# Os08g0299200 protein (Os08g0299200) in Oryza sativa

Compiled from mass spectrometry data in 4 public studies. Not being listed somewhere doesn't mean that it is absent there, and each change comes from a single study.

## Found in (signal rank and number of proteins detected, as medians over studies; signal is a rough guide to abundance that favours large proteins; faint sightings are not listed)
• shoot (Oryza sativa with Rhizoctonia solani) — #2400 of 4300 (1 study)
• shoot — #2400 of 4300 (1 study)
• seed — #3700 of 6000 (1 study)
• leaf — #5000 of 7800 (3 studies, 1900 to 6200)

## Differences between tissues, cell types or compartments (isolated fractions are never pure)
• seed vs leaf [Oryza sativa]: 2.9-fold lower (n=3)